== MAMDC4 MAM domain containing 4 in Equus caballus ==

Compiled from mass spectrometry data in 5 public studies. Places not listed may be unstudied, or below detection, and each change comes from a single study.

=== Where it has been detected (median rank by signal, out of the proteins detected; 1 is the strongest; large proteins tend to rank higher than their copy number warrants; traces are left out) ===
left atrium | rank 180 of 2800 (2 studies, 120 to 250)
left ventricle | rank 210 of 2700 (1 study)
right atrium | rank 230 of 3000 (1 study)
articular cartilage | rank 690 of 3000 (1 study)
superficial digital flexor tendon | rank 1100 of 4600 (1 study)
deep digital flexor tendon | rank 1200 of 3900 (1 study)
myofibroblasts | rank 1200 of 3200 (1 study)
common digital extensor tendon | rank 1300 of 3800 (1 study)